Title: Proteome of the insoluble pellet fraction from wild-type Escherichia coli MG1655 lysates (rows 1–310 of 1861)

Wild-type MG1655 cells grown in LB were lysed by sonication and the lysate was spun at 20,000 × g. The washed pellet was dissolved and its proteins measured by data-independent label-free mass spectrometry. This pellet was used to look for aggregated, misfolded proteins, but at this speed it also collects membranes and other large particles.

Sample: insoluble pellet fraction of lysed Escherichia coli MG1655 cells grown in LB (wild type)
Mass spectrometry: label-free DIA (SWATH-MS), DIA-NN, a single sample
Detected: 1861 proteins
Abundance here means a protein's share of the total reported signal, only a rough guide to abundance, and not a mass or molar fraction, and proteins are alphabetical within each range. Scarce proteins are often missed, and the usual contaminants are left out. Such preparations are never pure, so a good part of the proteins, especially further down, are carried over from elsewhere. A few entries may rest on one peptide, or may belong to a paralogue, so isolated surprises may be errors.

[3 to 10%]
lpp
ompA

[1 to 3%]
cydA
gatC
rplJ
rplL
rpsJ
tnaA
tufA/tufB

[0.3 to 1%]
acpP
atpA
atpD
atpF
bamA
bamD
cspC
cspE
eno
flu
frdB
fusA
gapA
grcA
groEL
groES
hns
hupA
hupB
manX
narG
ompC
ompT
ompW
osmE
pal
pflB
pgk
rplA
rplC
rplD
rplE
rplF
rplI
rplK
rplQ
rplT
rplU
rplV
rplX
rpmB
rpsA
rpsB
rpsC
rpsD
rpsE
rpsF
rpsG
rpsH
rpsI
rpsK
rpsO
rpsP
rpsQ
rpsR
rpsU
slp
slyB
treB
tsf
tsx
yajC
yajG
yqjD

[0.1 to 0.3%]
aceA
aceE
aceF
acrA
ahpC
ansB
aspA
atpG
atpH
bamB
bamC
bamE
borD
btsT
btuB
cydB
cyoA
dacA
dacC
damX
dcrB
dolP
dps
ecnB
elaB
fabA
fabI
fbaA
frdA
ftnA
ftsH
gatB
gatY
gatZ
gnd
hflC
hflK
hybC
icd
infB
kbp
lldD
lpdA
lysS/lysU
malK
manZ
mdh
minD
mipA
mlaA
mscS
nagE
narH/narY
nuoA
nuoB
nuoC
nuoE
nuoF
nuoG
nuoI
ompF
ppa
ppiD
ptsG
pykA
pykF
ridA
rplB
rplM
rplN
rplO
rplP
rplR
rplS
rplY
rpmC
rpmD
rpmE
rpmG
rpoA
rpsL
rpsM
rpsN
rpsS
rpsT
sdhA
sdhB
secD
secY
skp
sodB
srlE
sucB
talB
tatA
tatE
tig
tktA
tnaB
tolC
tpiA
tpx
wzzB
ybhC
ybjP
ydgA
yedD
ygaM
yibN
zapG

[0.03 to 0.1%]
accD
ackA
acnB
acrB
adhE
adk
aldA
asnS
bfr
clpP
crp
crr
cyoB
cysK
dapD
dctA
dcuA
degP
deoD
dmsA
dmsB
dnaK
eda
fabB
fabG
fabZ
fadL
fdnG/fdoG
fdnH/fdoH
fdoG
fdoH
fecA
fhuA
fklB
frdC
fruA
fruB
gadC
galU
glpD
glpF
glpK
glpT
gltA
glyA
glyS
gmhA
gpmA
gpt
grpE
guaB
hemX
hemY
hslU
htpG
htpX
hybA
hybO
ihfA
ilvA
infA
infC
katG
lolB
lpoA
lpoB
lptD
lptE
lptM
lysU
malE
manY
mdlB
metQ
mlaB
mlaD
mreB
mscL
ndh
nuoH
ompX
pckA
pepD
pfkA
pgi
plsB
pnp
pntA
potA
proV
prs
ptsI
purA
rcsF
rhlB
rho
rne
rodZ
rpmJ
rpoB
sdhD
secB
secG
serS
ssb
sucC
sucD
ubiE
ubiK
upp
valS
wbbI
wrbA
wzzE
yagU
ybaY
yfcZ
yfgM
ygiM
yiaD
yiaF
yidC
yjeI
ynfB
ynfF
ynfG/dmsB
zntA

Outer membrane proteins such as the lipoprotein Lpp, OmpA, Pal, SlyB and OmpW lead the list, along with inner membrane complexes like cytochrome bd oxidase and ATP synthase. Many ribosomal proteins are also present. This is a crude insoluble fraction dominated by membranes and ribosomes, not purified protein aggregates. The replicates are technical repeat measurements of the same preparation, not independent cultures.